Arabidopsis thaliana At5g66590 ((thale cress) hypothetical protein)

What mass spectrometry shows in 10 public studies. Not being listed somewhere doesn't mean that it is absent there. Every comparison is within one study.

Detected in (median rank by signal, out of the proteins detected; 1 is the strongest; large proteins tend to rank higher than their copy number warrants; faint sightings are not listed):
seed: no. 1100 of 4400 (2 studies, 330 to 1800)
shoot: no. 1800 of 6100 (2 studies, 1300 to 2300)
leaf: no. 1600 of 4300 (1 study)
root: no. 2400 of 6600 (3 studies, 1500 to 3300)
leaf epidermis (Arabidopsis thaliana with Fusarium graminearum): no. 2400 of 3600 (1 study)
whole plant: no. 6400 of 10000 (1 study)

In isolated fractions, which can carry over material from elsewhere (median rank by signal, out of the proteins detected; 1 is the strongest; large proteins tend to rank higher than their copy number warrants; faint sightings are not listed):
rosette, apoplast: no. 130 of 820 (1 study)

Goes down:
150 mM NaCl for 2 days vs untreated, in Col-0 — seedlings of Arabidopsis thaliana Col-0 — quantified only in Col-0 control (n=3)